**C-C motif chemokine 2 (Ccl2) in Mus musculus**

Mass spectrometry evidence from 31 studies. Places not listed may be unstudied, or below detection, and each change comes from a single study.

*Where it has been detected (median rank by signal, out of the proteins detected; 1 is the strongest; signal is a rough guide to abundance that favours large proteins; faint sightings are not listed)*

- mast cells — #2900 of 6600 (1 study)
- liver sinusoidal endothelial cells — #3200 of 6500 (1 study)
- J774A.1 cells — #3600 of 5900 (1 study)
- bone marrow-derived macrophages — #3900 of 6300 (3 studies, 3300 to 4800)
- ML-1 cells — #4200 of 7000 (1 study)
- spinal cord macrophages — #4900 of 8400 (1 study)

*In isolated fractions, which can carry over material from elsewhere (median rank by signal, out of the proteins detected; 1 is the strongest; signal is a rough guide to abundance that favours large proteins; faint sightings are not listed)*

- dermal fibroblasts, culture medium — #68 of 1100 (2 studies, 56 to 80)
- keratinocytes, culture medium — #43 of 330 (1 study)
- brain endothelial cells, culture medium — #110 of 2000 (1 study)
- embryonic fibroblasts, culture medium — #150 of 2300 (2 studies, 84 to 210)
- pancreatic cancer cells, culture medium — #380 of 2800 (1 study)
- gonadal white adipocytes, culture medium — #610 of 6900 (1 study)
- reprogrammed hepatocytes, culture medium — #350 of 1700 (1 study)
- primary hepatocytes, culture medium — #530 of 2900 (1 study)

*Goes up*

- conditioned medium of lethally irradiated mouse 3T3-J2 fibroblast feeder cells; low-quality vs standard-quality feeder layer, medium at 6 h: 6.9× (n=3)
- conditioned medium of lethally irradiated mouse 3T3-J2 fibroblast feeder cells; low-quality vs standard-quality feeder layer, medium at 16 h: 11× (n=3)
- top7-abundant-protein-depleted plasma of C57BL/6J mice; LPS (3 h) vs saline: 9.3× (n=3)
- top7-abundant-protein-depleted plasma of C57BL/6J mice; LPS (4 h) vs saline: 8.4× (n=3)
- mouse embryonic fibroblasts and early iPSC colonies during reprogramming with Yamanaka factors; CYLD-deficient vs wild-type, day 3 of reprogramming: quantified only in KO day 3 (n=3)
- conditioned Opti-MEM medium (secretome) of doxycycline-induced Cas9 mouse embryonic fibroblasts; Dmxl1 and Dmxl2 double knockout vs control sgRNA: 14× (n=5)
- primary hepatocytes isolated from mouse liver, cultured; Lrrc58 siRNA A vs scramble siRNA: 1.4× (n=5)
- primary hepatocytes isolated from mouse liver, cultured; Lrrc58 siRNA B vs scramble siRNA: 1.6× (n=5)
- immortalized adult-derived mouse microglial (IMG) cells; LPS (24 h) vs untreated, in wild type cells: 7.9× (n=3)
- immortalized adult-derived mouse microglial (IMG) cells; LPS (24 h) vs untreated, in Kdm5b knockout cells: 13× (n=3)
- immortalized bone-marrow-derived macrophages from mice; Pam3CSK4 priming then transfected Kdo2-lipid A vs untreated: quantified only in Primed + Kdo2 (n=3)
- immortalized bone-marrow-derived macrophages from mice; Pam3CSK4 priming then transfected lipid IVa vs untreated: quantified only in Primed + IVa (n=3)
- immortalized mouse macrophages with CRISPR MARCKS knockout; LPS (6 h) vs untreated, in MARCKS knockout cells: quantified only in KO LPS 6 h (n=3)
- immortalized mouse macrophages with CRISPR MARCKS knockout; LPS (24 h) vs untreated, in MARCKS knockout cells: quantified only in KO LPS 24 h (n=3)
- serum-free conditioned medium of mouse RAW264.7 macrophage cells; DMXAA (4 h) vs DMSO: 7.3× (n=3)
- phagosomes isolated from RAW264.7 mouse macrophages; IFN-γ activation vs resting: 8.4× (n=3)

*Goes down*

- secreted proteins in concentrated culture supernatant of mouse 9091 pancreatic cancer cells; trametinib plus nintedanib (3 days) vs untreated: 1.6× (n=3)
- mouse embryonic fibroblasts and early iPSC colonies during reprogramming with Yamanaka factors; day 3 vs day 0 of reprogramming, CYLD-deficient: 3× (n=3)
- secretome of cultured mouse dermal fibroblasts; Fbn1 G234D/G234D homozygous mutant vs wild type: 1.6× (n=3)
- medium conditioned for 24 h by gonadal white adipose tissue adipocytes from high-fat-diet-fed mice; medium from Atg7 knockout adipocytes vs medium from wild type adipocytes, both on high-fat diet: 17× (n=4)
- immortalized bone marrow-derived macrophages (iBMDMs) from mouse; norbergenin (50 µM, 1 h) pretreatment before LPS vs LPS alone: 31× (n=4)
- conditioned medium of cultured pancreatic cancer cells derived from KPCP mouse tumors; BB94 vs DMSO: 3.9× (n=3)